APZ42_021009 Alpha-amylase in Daphnia magna

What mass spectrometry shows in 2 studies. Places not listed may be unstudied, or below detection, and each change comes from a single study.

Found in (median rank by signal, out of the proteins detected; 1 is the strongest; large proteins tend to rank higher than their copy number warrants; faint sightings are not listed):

• whole organism — rank 470 of 2300 (1 study)
• gut — rank 700 of 5000 (1 study)
• whole body — rank 1200 of 4400 (1 study)